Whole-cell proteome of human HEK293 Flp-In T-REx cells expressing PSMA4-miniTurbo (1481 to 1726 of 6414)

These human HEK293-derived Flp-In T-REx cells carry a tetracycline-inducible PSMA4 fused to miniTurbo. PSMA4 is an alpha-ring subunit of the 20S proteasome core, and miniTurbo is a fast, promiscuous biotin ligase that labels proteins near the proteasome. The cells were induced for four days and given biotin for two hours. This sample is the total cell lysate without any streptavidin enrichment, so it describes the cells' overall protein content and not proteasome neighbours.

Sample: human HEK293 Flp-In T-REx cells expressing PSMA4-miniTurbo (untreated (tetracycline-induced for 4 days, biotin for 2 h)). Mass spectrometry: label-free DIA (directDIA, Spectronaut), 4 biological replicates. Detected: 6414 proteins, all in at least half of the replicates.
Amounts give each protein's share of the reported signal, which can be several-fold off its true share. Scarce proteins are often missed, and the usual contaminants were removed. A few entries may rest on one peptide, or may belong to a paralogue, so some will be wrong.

| Rank | Symbol | Accession | Protein | Amount (%) |
| --- | --- | --- | --- | --- |
| 1481 | COQ8A | Q8NI60 | Atypical kinase COQ8A, mitochondrial | 0.018 |
| 1482 | ATPAF1 | Q5TC12 | ATP synthase mitochondrial F1 complex assembly factor 1 | 0.018 |
| 1483 | SMPDL3B | Q92485 | Acid sphingomyelinase-like phosphodiesterase 3b | 0.018 |
| 1484 | POLR2C | P19387 | DNA-directed RNA polymerase II subunit RPB3 | 0.018 |
| 1485 | DDX23 | Q9BUQ8 | Probable ATP-dependent RNA helicase DDX23 | 0.017 |
| 1486 | RBBP5 | Q15291 | Retinoblastoma-binding protein 5 | 0.017 |
| 1487 | DPCD | Q9BVM2 | Protein DPCD | 0.017 |
| 1488 | SRPK1 | Q96SB4 | SRSF protein kinase 1 | 0.017 |
| 1489 | NFYC | Q13952 | Nuclear transcription factor Y subunit gamma | 0.017 |
| 1490 | RPS6 | P62753 | Small ribosomal subunit protein eS6 | 0.017 |
| 1491 | UBLCP1 | Q8WVY7 | Ubiquitin-like domain-containing CTD phosphatase 1 | 0.017 |
| 1492 | DNM2 | P50570 | Dynamin-2 | 0.017 |
| 1493 | DDX19A | Q9NUU7 | ATP-dependent RNA helicase DDX19A | 0.017 |
| 1494 | MRPS2 | Q9Y399 | Small ribosomal subunit protein uS2m | 0.017 |
| 1495 | HARS1 | P12081 | Histidine--tRNA ligase, cytoplasmic | 0.017 |
| 1496 | PSMC4 | P43686 | 26S proteasome regulatory subunit 6B | 0.017 |
| 1497 | LUC7L | Q9NQ29 | Putative RNA-binding protein Luc7-like 1 | 0.017 |
| 1498 | U2SURP | O15042 | U2 snRNP-associated SURP motif-containing protein | 0.017 |
| 1499 | STAU1 | O95793 | Double-stranded RNA-binding protein Staufen homolog 1 | 0.017 |
| 1500 | RABL6 | Q3YEC7 | Rab-like protein 6 | 0.017 |
| 1501 | ERGIC1 | Q969X5 | Endoplasmic reticulum-Golgi intermediate compartment protein 1 | 0.017 |
| 1502 | ARFGAP1 | Q8N6T3 | ADP-ribosylation factor GTPase-activating protein 1 | 0.017 |
| 1503 | NDUFA9 | Q16795 | NADH dehydrogenase [ubiquinone] 1 alpha subcomplex subunit 9, mitochondrial | 0.017 |
| 1504 | SNW1 | Q13573 | SNW domain-containing protein 1 | 0.017 |
| 1505 | CNPY3 | Q9BT09 | Protein canopy homolog 3 | 0.017 |
| 1506 | GNB2 | P62879 | Guanine nucleotide-binding protein G(I)/G(S)/G(T) subunit beta-2 | 0.017 |
| 1507 | ALG6 | Q9Y672 | Dolichyl pyrophosphate Man9GlcNAc2 alpha-1,3-glucosyltransferase | 0.017 |
| 1508 | STK24 | Q9Y6E0 | Serine/threonine-protein kinase 24 | 0.017 |
| 1509 | GSTK1 | Q9Y2Q3 | Glutathione S-transferase kappa 1 | 0.017 |
| 1510 | NDRG3 | Q9UGV2 | Protein NDRG3 | 0.017 |
| 1511 | BAG2 | O95816 | BAG family molecular chaperone regulator 2 | 0.017 |
| 1512 | BAX | Q07812 | Apoptosis regulator BAX | 0.017 |
| 1513 | NCBP2 | P52298 | Nuclear cap-binding protein subunit 2 | 0.017 |
| 1514 | PSMB3 | P49720 | Proteasome subunit beta type-3 | 0.017 |
| 1515 | HNRNPL | P14866 | Heterogeneous nuclear ribonucleoprotein L | 0.017 |
| 1516 | PYCR2 | Q96C36 | Pyrroline-5-carboxylate reductase 2 | 0.017 |
| 1517 | TIMM10 | P62072 | Mitochondrial import inner membrane translocase subunit Tim10 | 0.017 |
| 1518 | NNT | Q13423 | NAD(P) transhydrogenase, mitochondrial | 0.017 |
| 1519 | PSMG4 | Q5JS54 | Proteasome assembly chaperone 4 | 0.017 |
| 1520 | NCAPD2 | Q15021 | Condensin complex subunit 1 | 0.017 |
| 1521 | MRPL4 | Q9BYD3 | Large ribosomal subunit protein uL4m | 0.017 |
| 1522 | CDC34 | P49427 | Ubiquitin-conjugating enzyme E2 R1 | 0.017 |
| 1523 | CAPN2 | P17655 | Calpain-2 catalytic subunit | 0.017 |
| 1524 | SULT1A1 | P50225 | Sulfotransferase 1A1 | 0.017 |
| 1525 | NDUFS4 | O43181 | NADH dehydrogenase [ubiquinone] iron-sulfur protein 4, mitochondrial | 0.017 |
| 1526 | TSR1 | Q2NL82 | Pre-rRNA-processing protein TSR1 homolog | 0.017 |
| 1527 | DDI2 | Q5TDH0 | Protein DDI1 homolog 2 | 0.017 |
| 1528 | SLC7A5 | Q01650 | Large neutral amino acids transporter small subunit 1 | 0.017 |
| 1529 | FLNB | O75369 | Filamin-B | 0.017 |
| 1530 | PIN1 | Q13526 | Peptidyl-prolyl cis-trans isomerase NIMA-interacting 1 | 0.017 |
| 1531 | KPNA3 | O00505 | Importin subunit alpha-4 | 0.017 |
| 1532 | EXOSC6 | Q5RKV6 | Exosome complex component MTR3 | 0.017 |
| 1533 | GNS | P15586 | N-acetylglucosamine-6-sulfatase | 0.017 |
| 1534 | LIN52 | Q52LA3 | Protein lin-52 homolog | 0.017 |
| 1535 | UQCRB | P14927 | Cytochrome b-c1 complex subunit 7 | 0.017 |
| 1536 | PDXK | O00764 | Pyridoxal kinase | 0.017 |
| 1537 | AKT1S1 | Q96B36 | Proline-rich AKT1 substrate 1 | 0.017 |
| 1538 | CNOT3 | O75175 | CCR4-NOT transcription complex subunit 3 | 0.017 |
| 1539 | DBNL | Q9UJU6 | Drebrin-like protein | 0.017 |
| 1540 | DEK | P35659 | Protein DEK | 0.017 |
| 1541 | POLR3F | Q9H1D9 | DNA-directed RNA polymerase III subunit RPC6 | 0.017 |
| 1542 | AIMP2 | Q13155 | Aminoacyl tRNA synthase complex-interacting multifunctional protein 2 | 0.017 |
| 1543 | TRMT2A | Q8IZ69 | tRNA (uracil-5-)-methyltransferase homolog A | 0.017 |
| 1544 | HMOX2 | P30519 | Heme oxygenase 2 | 0.017 |
| 1545 | SHMT1 | P34896 | Serine hydroxymethyltransferase, cytosolic | 0.017 |
| 1546 | BCKDHA | P12694 | 2-oxoisovalerate dehydrogenase subunit alpha, mitochondrial | 0.017 |
| 1547 | PSPC1 | Q8WXF1 | Paraspeckle component 1 | 0.017 |
| 1548 | SMU1 | Q2TAY7 | WD40 repeat-containing protein SMU1 | 0.017 |
| 1549 | HSPBP1 | Q9NZL4 | Hsp70-binding protein 1 | 0.017 |
| 1550 | CCDC134 | Q9H6E4 | Coiled-coil domain-containing protein 134 | 0.017 |
| 1551 | FLOT1 | O75955 | Flotillin-1 | 0.017 |
| 1552 | RAP1A | P62834 | Ras-related protein Rap-1A | 0.017 |
| 1553 | PSPH | P78330 | Phosphoserine phosphatase | 0.017 |
| 1554 | PPID | Q08752 | Peptidyl-prolyl cis-trans isomerase D | 0.017 |
| 1555 | PM20D2 | Q8IYS1 | Xaa-Arg dipeptidase | 0.017 |
| 1556 | EIF2B3 | Q9NR50 | Translation initiation factor eIF2B subunit gamma | 0.017 |
| 1557 | CTNNA1 | P35221 | Catenin alpha-1 | 0.017 |
| 1558 | ASAH1 | Q13510 | Acid ceramidase | 0.017 |
| 1559 | MRPL16 | Q9NX20 | Large ribosomal subunit protein uL16m | 0.017 |
| 1560 | QKI | Q96PU8 | KH domain-containing RNA-binding protein QKI | 0.017 |
| 1561 | ERI3 | O43414 | ERI1 exoribonuclease 3 | 0.017 |
| 1562 | ARF6 | P62330 | ADP-ribosylation factor 6 | 0.017 |
| 1563 | PSMG2 | Q969U7 | Proteasome assembly chaperone 2 | 0.017 |
| 1564 | PNPT1 | Q8TCS8 | Polyribonucleotide nucleotidyltransferase 1, mitochondrial | 0.017 |
| 1565 | EMG1 | Q92979 | Ribosomal RNA small subunit methyltransferase NEP1 | 0.017 |
| 1566 | TLE3 | Q04726 | Transducin-like enhancer protein 3 | 0.017 |
| 1567 | FAM162A | Q96A26 | Protein FAM162A | 0.017 |
| 1568 | TIMM44 | O43615 | Mitochondrial import inner membrane translocase subunit TIM44 | 0.017 |
| 1569 | MRPL48 | Q96GC5 | Large ribosomal subunit protein mL48 | 0.017 |
| 1570 | SMC4 | Q9NTJ3 | Structural maintenance of chromosomes protein 4 | 0.017 |
| 1571 | TCAF1 | Q9Y4C2 | TRPM8 channel-associated factor 1 | 0.017 |
| 1572 | THEM6 | Q8WUY1 | Protein THEM6 | 0.017 |
| 1573 | ME1 | P48163 | NADP-dependent malic enzyme | 0.017 |
| 1574 | LARP4B | Q92615 | La-related protein 4B | 0.017 |
| 1575 | CNOT9 | Q92600 | CCR4-NOT transcription complex subunit 9 | 0.017 |
| 1576 | CHMP2A | O43633 | Charged multivesicular body protein 2a | 0.017 |
| 1577 | DNAJC2 | Q99543 | DnaJ homolog subfamily C member 2 | 0.017 |
| 1578 | AKR1A1 | P14550 | Aldo-keto reductase family 1 member A1 | 0.017 |
| 1579 | LSM7 | Q9UK45 | U6 snRNA-associated Sm-like protein LSm7 | 0.017 |
| 1580 | STT3B | Q8TCJ2 | Dolichyl-diphosphooligosaccharide--protein glycosyltransferase subunit STT3B | 0.017 |
| 1581 | NDUFA10 | O95299 | NADH dehydrogenase [ubiquinone] 1 alpha subcomplex subunit 10, mitochondrial | 0.017 |
| 1582 | NAPA | P54920 | Alpha-soluble NSF attachment protein | 0.017 |
| 1583 | FAM98A | Q8NCA5 | Protein FAM98A | 0.017 |
| 1584 | UBXN1 | Q04323 | UBX domain-containing protein 1 | 0.017 |
| 1585 | SARS2 | Q9NP81 | Serine--tRNA ligase, mitochondrial | 0.017 |
| 1586 | GCHFR | P30047 | GTP cyclohydrolase 1 feedback regulatory protein | 0.017 |
| 1587 | POLDIP2 | Q9Y2S7 | Polymerase delta-interacting protein 2 | 0.017 |
| 1588 | ITGB1 | P05556 | Integrin beta-1 | 0.017 |
| 1589 | EIF5 | P55010 | Eukaryotic translation initiation factor 5 | 0.017 |
| 1590 | DAZAP1 | Q96EP5 | DAZ-associated protein 1 | 0.017 |
| 1591 | ACOT13 | Q9NPJ3 | Acyl-coenzyme A thioesterase 13 | 0.017 |
| 1592 | SEC13 | P55735 | Protein SEC13 homolog | 0.017 |
| 1593 | GSTM3 | P21266 | Glutathione S-transferase Mu 3 | 0.017 |
| 1594 | ENAH | Q8N8S7 | Protein enabled homolog | 0.017 |
| 1595 | RNASEH2A | O75792 | Ribonuclease H2 subunit A | 0.017 |
| 1596 | RO60 | P10155 | RNA-binding protein RO60 | 0.017 |
| 1597 | KHDRBS1 | Q07666 | KH domain-containing, RNA-binding, signal transduction-associated protein 1 | 0.017 |
| 1598 | TSEN34 | Q9BSV6 | tRNA-splicing endonuclease subunit Sen34 | 0.017 |
| 1599 | SCAMP2 | O15127 | Secretory carrier-associated membrane protein 2 | 0.016 |
| 1600 | XPNPEP1 | Q9NQW7 | Xaa-Pro aminopeptidase 1 | 0.016 |
| 1601 | DNM3 | Q9UQ16 | Dynamin-3 | 0.016 |
| 1602 | LPCAT3 | Q6P1A2 | Lysophospholipid acyltransferase 5 | 0.016 |
| 1603 | MSI1 | O43347 | RNA-binding protein Musashi homolog 1 | 0.016 |
| 1604 | LSM2 | Q9Y333 | U6 snRNA-associated Sm-like protein LSm2 | 0.016 |
| 1605 | CYB5A | P00167 | Cytochrome b5 | 0.016 |
| 1606 | CTNNBL1 | Q8WYA6 | Beta-catenin-like protein 1 | 0.016 |
| 1607 | DDRGK1 | Q96HY6 | DDRGK domain-containing protein 1 | 0.016 |
| 1608 | FKBP11 | Q9NYL4 | Peptidyl-prolyl cis-trans isomerase FKBP11 | 0.016 |
| 1609 | TARDBP | Q13148 | TAR DNA-binding protein 43 | 0.016 |
| 1610 | MRPL53 | Q96EL3 | Large ribosomal subunit protein mL53 | 0.016 |
| 1611 | PKN2 | Q16513 | Serine/threonine-protein kinase N2 | 0.016 |
| 1612 | SPPL2A | Q8TCT8 | Signal peptide peptidase-like 2A | 0.016 |
| 1613 | PROCR | Q9UNN8 | Endothelial protein C receptor | 0.016 |
| 1614 | BUD31 | P41223 | Protein BUD31 homolog | 0.016 |
| 1615 | SEPTIN7 | Q16181 | Septin-7 | 0.016 |
| 1616 | NOMO2 | Q5JPE7 | BOS complex subunit NOMO2 | 0.016 |
| 1617 | SH3GLB2 | Q9NR46 | Endophilin-B2 | 0.016 |
| 1618 | GBA1 | P04062 | Lysosomal acid glucosylceramidase | 0.016 |
| 1619 | KIF2C | Q99661 | Kinesin-like protein KIF2C | 0.016 |
| 1620 | CHERP | Q8IWX8 | Calcium homeostasis endoplasmic reticulum protein | 0.016 |
| 1621 | MRPL34 | Q9BQ48 | Large ribosomal subunit protein bL34m | 0.016 |
| 1622 | NHP2 | Q9NX24 | H/ACA ribonucleoprotein complex subunit 2 | 0.016 |
| 1623 | CLUH | O75153 | Clustered mitochondria protein homolog | 0.016 |
| 1624 | SNX27 | Q96L92 | Sorting nexin-27 | 0.016 |
| 1625 | NIPSNAP3A | Q9UFN0 | Protein NipSnap homolog 3A | 0.016 |
| 1626 | SLC3A2 | P08195 | Amino acid transporter heavy chain SLC3A2 | 0.016 |
| 1627 | TMUB1 | Q9BVT8 | Transmembrane and ubiquitin-like domain-containing protein 1 | 0.016 |
| 1628 | MYCBP | Q99417 | c-Myc-binding protein | 0.016 |
| 1629 | KRAS | P01116 | GTPase KRas | 0.016 |
| 1630 | PRPF6 | O94906 | Pre-mRNA-processing factor 6 | 0.016 |
| 1631 | MRPS14 | O60783 | Small ribosomal subunit protein uS14m | 0.016 |
| 1632 | STAMBP | O95630 | STAM-binding protein | 0.016 |
| 1633 | AP1B1 | Q10567 | AP-1 complex subunit beta-1 | 0.016 |
| 1634 | PPOX | P50336 | Protoporphyrinogen oxidase | 0.016 |
| 1635 | LRRC57 | Q8N9N7 | Leucine-rich repeat-containing protein 57 | 0.016 |
| 1636 | NUP210 | Q8TEM1 | Nuclear pore membrane glycoprotein 210 | 0.016 |
| 1637 | DHX30 | Q7L2E3 | ATP-dependent RNA helicase DHX30 | 0.016 |
| 1638 | CSNK1A1 | P48729 | Casein kinase I isoform alpha | 0.016 |
| 1639 | TIMM9 | Q9Y5J7 | Mitochondrial import inner membrane translocase subunit Tim9 | 0.016 |
| 1640 | PPP2R5D | Q14738 | Serine/threonine-protein phosphatase 2A 56 kDa regulatory subunit delta isoform | 0.016 |
| 1641 | TIMM17B | O60830 | Mitochondrial import inner membrane translocase subunit Tim17-B | 0.016 |
| 1642 | CLPP | Q16740 | ATP-dependent Clp protease proteolytic subunit, mitochondrial | 0.016 |
| 1643 | RBM10 | P98175 | RNA-binding protein 10 | 0.016 |
| 1644 | HSPA4L | O95757 | Heat shock 70 kDa protein 4L | 0.016 |
| 1645 | RP2 | O75695 | Protein XRP2 | 0.016 |
| 1646 | GPD2 | P43304 | Glycerol-3-phosphate dehydrogenase, mitochondrial | 0.016 |
| 1647 | PDLIM5 | Q96HC4 | PDZ and LIM domain protein 5 | 0.016 |
| 1648 | DCTN1 | Q14203 | Dynactin subunit 1 | 0.016 |
| 1649 | NDUFS5 | O43920 | NADH dehydrogenase [ubiquinone] iron-sulfur protein 5 | 0.016 |
| 1650 | CSNK2A2 | P19784 | Casein kinase II subunit alpha' | 0.016 |
| 1651 | ARPC1B | O15143 | Actin-related protein 2/3 complex subunit 1B | 0.016 |
| 1652 | TRAPPC4 | Q9Y296 | Trafficking protein particle complex subunit 4 | 0.016 |
| 1653 | SPART | Q8N0X7 | Spartin | 0.016 |
| 1654 | MED20 | Q9H944 | Mediator of RNA polymerase II transcription subunit 20 | 0.016 |
| 1655 | MCRIP1 | C9JLW8 | Mapk-regulated corepressor-interacting protein 1 | 0.016 |
| 1656 | ATG3 | Q9NT62 | Ubiquitin-like-conjugating enzyme ATG3 | 0.016 |
| 1657 | AP2B1 | P63010 | AP-2 complex subunit beta | 0.016 |
| 1658 | PIR | O00625 | Pirin | 0.016 |
| 1659 | REXO2 | Q9Y3B8 | Oligoribonuclease, mitochondrial | 0.016 |
| 1660 | COA4 | Q9NYJ1 | Cytochrome c oxidase assembly factor 4 homolog, mitochondrial | 0.016 |
| 1661 | CBR3 | O75828 | Carbonyl reductase [NADPH] 3 | 0.016 |
| 1662 | MSI2 | Q96DH6 | RNA-binding protein Musashi homolog 2 | 0.016 |
| 1663 | RBM17 | Q96I25 | Splicing factor 45 | 0.016 |
| 1664 | NUP85 | Q9BW27 | Nuclear pore complex protein Nup85 | 0.016 |
| 1665 | PLD3 | Q8IV08 | 5'-3' exonuclease PLD3 | 0.016 |
| 1666 | ECHDC1 | Q9NTX5 | Ethylmalonyl-CoA decarboxylase | 0.016 |
| 1667 | HUWE1 | Q7Z6Z7 | E3 ubiquitin-protein ligase HUWE1 | 0.016 |
| 1668 | SLC29A1 | Q99808 | Equilibrative nucleoside transporter 1 | 0.016 |
| 1669 | ECH1 | Q13011 | Delta(3,5)-Delta(2,4)-dienoyl-CoA isomerase, mitochondrial | 0.016 |
| 1670 | TMED9 | Q9BVK6 | Transmembrane emp24 domain-containing protein 9 | 0.016 |
| 1671 | SEC23IP | Q9Y6Y8 | SEC23-interacting protein | 0.016 |
| 1672 | IFT27 | Q9BW83 | Intraflagellar transport protein 27 homolog | 0.016 |
| 1673 | FAH | P16930 | Fumarylacetoacetase | 0.016 |
| 1674 | RAB5B | P61020 | Ras-related protein Rab-5B | 0.016 |
| 1675 | S100A13 | Q99584 | Protein S100-A13 | 0.016 |
| 1676 | WBP2 | Q969T9 | WW domain-binding protein 2 | 0.016 |
| 1677 | SART3 | Q15020 | Spliceosome associated factor 3, U4/U6 recycling protein | 0.016 |
| 1678 | AGK | Q53H12 | Acylglycerol kinase, mitochondrial | 0.016 |
| 1679 | RSRC2 | Q7L4I2 | Arginine/serine-rich coiled-coil protein 2 | 0.016 |
| 1680 | CNN2 | Q99439 | Calponin-2 | 0.016 |
| 1681 | POFUT1 | Q9H488 | GDP-fucose protein O-fucosyltransferase 1 | 0.016 |
| 1682 | PSME2 | Q9UL46 | Proteasome activator complex subunit 2 | 0.016 |
| 1683 | JUP | P14923 | Junction plakoglobin | 0.016 |
| 1684 | TRIM23 | P36406 | E3 ubiquitin-protein ligase TRIM23 | 0.016 |
| 1685 | CXADR | P78310 | Coxsackievirus and adenovirus receptor | 0.016 |
| 1686 | SCO1 | O75880 | Protein SCO1 homolog, mitochondrial | 0.016 |
| 1687 | ERI1 | Q8IV48 | 3'-5' exoribonuclease 1 | 0.016 |
| 1688 | CUL2 | Q13617 | Cullin-2 | 0.016 |
| 1689 | NECAP1 | Q8NC96 | Adaptin ear-binding coat-associated protein 1 | 0.016 |
| 1690 | LCLAT1 | Q6UWP7 | Lysocardiolipin acyltransferase 1 | 0.016 |
| 1691 | PFKM | P08237 | ATP-dependent 6-phosphofructokinase, muscle type | 0.016 |
| 1692 | BRK1 | Q8WUW1 | Protein BRICK1 | 0.016 |
| 1693 | WBP11 | Q9Y2W2 | WW domain-binding protein 11 | 0.016 |
| 1694 | NMT1 | P30419 | Glycylpeptide N-tetradecanoyltransferase 1 | 0.016 |
| 1695 | THOP1 | P52888 | Thimet oligopeptidase | 0.016 |
| 1696 | SCAMP1 | O15126 | Secretory carrier-associated membrane protein 1 | 0.016 |
| 1697 | LAMTOR1 | Q6IAA8 | Ragulator complex protein LAMTOR1 | 0.016 |
| 1698 | LSM14B | Q9BX40 | Protein LSM14 homolog B | 0.016 |
| 1699 | RPL17 | P18621 | Large ribosomal subunit protein uL22 | 0.016 |
| 1700 | CAV1 | Q03135 | Caveolin-1 | 0.016 |
| 1701 | NDUFB8 | O95169 | NADH dehydrogenase [ubiquinone] 1 beta subcomplex subunit 8, mitochondrial | 0.016 |
| 1702 | RTF1 | Q92541 | RNA polymerase-associated protein RTF1 homolog | 0.016 |
| 1703 | KGD4 | P82909 | Alpha-ketoglutarate dehydrogenase component 4 | 0.016 |
| 1704 | PRKAG1 | P54619 | 5'-AMP-activated protein kinase subunit gamma-1 | 0.016 |
| 1705 | AP3D1 | O14617 | AP-3 complex subunit delta-1 | 0.016 |
| 1706 | PGM2 | Q96G03 | Phosphopentomutase | 0.016 |
| 1707 | ALDH1B1 | P30837 | Aldehyde dehydrogenase X, mitochondrial | 0.016 |
| 1708 | UBFD1 | O14562 | Ubiquitin domain-containing protein UBFD1 | 0.016 |
| 1709 | DDX47 | Q9H0S4 | Probable ATP-dependent RNA helicase DDX47 | 0.016 |
| 1710 | NTMT1 | Q9BV86 | N-terminal Xaa-Pro-Lys N-methyltransferase 1 | 0.016 |
| 1711 | GLS | O94925 | Glutaminase kidney isoform, mitochondrial | 0.016 |
| 1712 | LMNA | P02545 | Prelamin-A/C | 0.016 |
| 1713 | PAFAH1B1 | P43034 | Platelet-activating factor acetylhydrolase IB subunit beta | 0.016 |
| 1714 | UGDH | O60701 | UDP-glucose 6-dehydrogenase | 0.016 |
| 1715 | PGP | A6NDG6 | Glycerol-3-phosphate phosphatase | 0.016 |
| 1716 | NDUFA2 | O43678 | NADH dehydrogenase [ubiquinone] 1 alpha subcomplex subunit 2 | 0.016 |
| 1717 | SEC23B | Q15437 | Protein transport protein Sec23B | 0.016 |
| 1718 | GIPC1 | O14908 | PDZ domain-containing protein GIPC1 | 0.016 |
| 1719 | PELO | Q9BRX2 | Protein pelota homolog | 0.016 |
| 1720 | UBE2G2 | P60604 | Ubiquitin-conjugating enzyme E2 G2 | 0.016 |
| 1721 | PRCP | P42785 | Lysosomal Pro-X carboxypeptidase | 0.016 |
| 1722 | MRFAP1 | Q9Y605 | MORF4 family-associated protein 1 | 0.015 |
| 1723 | MPST | P25325 | 3-mercaptopyruvate sulfurtransferase | 0.015 |
| 1724 | DNAJC11 | Q9NVH1 | DnaJ homolog subfamily C member 11 | 0.015 |
| 1725 | C19orf25 | Q9UFG5 | UPF0449 protein C19orf25 | 0.015 |
| 1726 | CD9 | P21926 | CD9 antigen | 0.015 |